**Zymomonas mobilis topA – DNA topoisomerase 1**

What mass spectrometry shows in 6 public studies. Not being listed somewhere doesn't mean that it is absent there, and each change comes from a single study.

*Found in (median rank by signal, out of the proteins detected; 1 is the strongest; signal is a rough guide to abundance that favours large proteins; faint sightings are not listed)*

cultured cells | #260 of 1500 (6 studies, 130 to 280)

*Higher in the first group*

Zymomonas mobilis ZM4 cells grown in rich medium with glucose; aerobic vs anaerobic growth, rich medium, growth phase: 1.6-fold (n=3)

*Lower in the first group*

extracellular fraction (culture supernatant) of Zymomonas mobilis ZM4 expressing Caulobacter crescentus glycosyl hydrolase GH3; sucrose-adapted growth vs glucose growth: 1.5-fold (n=3)